# Mus musculus Prkg2 (cGMP-dependent protein kinase 2)

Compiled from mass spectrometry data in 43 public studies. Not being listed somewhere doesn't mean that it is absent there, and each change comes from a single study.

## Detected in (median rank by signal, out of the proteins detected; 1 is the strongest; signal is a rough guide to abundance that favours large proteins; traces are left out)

- intestinal epithelial cells; rank 2300 of 7300 (1 study)
- cerebral cortex; rank 2300 of 7100 (4 studies, 1400 to 3000)
- hippocampus; rank 2600 of 6900 (4 studies, 1000 to 5100)
- pluripotent stem cells; rank 2700 of 7000 (1 study)
- cortical GFP-negative cells; rank 2200 of 4700 (1 study)
- thalamus; rank 3500 of 8800 (1 study)
- intestine; rank 3100 of 6000 (4 studies, 1400 to 5200)
- jejunum; rank 3600 of 7600 (2 studies, 2800 to 4300)
- prefrontal cortex; rank 3400 of 6300 (2 studies, 3100 to 3600)
- small intestine epithelium; rank 3100 of 4900 (1 study)
- small intestine; rank 3200 of 5200 (1 study)
- brain; rank 3900 of 7600 (7 studies, 2600 to 5300)
- intestinal organoids; rank 3100 of 4600 (1 study)
- embryonic fibroblasts; rank 4300 of 8200 (3 studies, 3900 to 5500)
- striatum; rank 4600 of 7800 (3 studies, 3100 to 5200)
- lung; rank 4400 of 6600 (7 studies, 1800 to 6000)
- primary neurons; rank 5400 of 9200 (1 study)
- colon epithelial cells; rank 4700 of 6800 (1 study)

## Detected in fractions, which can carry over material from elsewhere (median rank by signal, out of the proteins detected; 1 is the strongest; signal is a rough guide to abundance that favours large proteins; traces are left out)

- intestine, integral membranes; rank 530 of 1900 (1 study)
- cerebral cortex, synaptoneurosomes; rank 1800 of 8600 (1 study)

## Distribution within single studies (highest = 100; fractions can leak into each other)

- cerebellum 100, hippocampus 85, cerebral cortex 37

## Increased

- differentiated enterocyte-like state (Wnt inhibition with IWP-2) vs crypt-like state (Wnt stimulation with CHIR99021) [mini-gut organoids grown from mouse Lgr5+ intestinal stem cells in Matrigel]: 3.1x (n=3)
- differentiated (Wnt inhibition, IWP-2) vs crypt-like (Wnt stimulation, CHIR99021) [mini-gut organoids grown in Matrigel from mouse Lgr5+ intestinal stem cells]: 3.2x (n=3)

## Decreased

- bleomycin-induced fibrosis at day 28 vs healthy day 0 [lung tissue of mice]: 2.7x (n=4)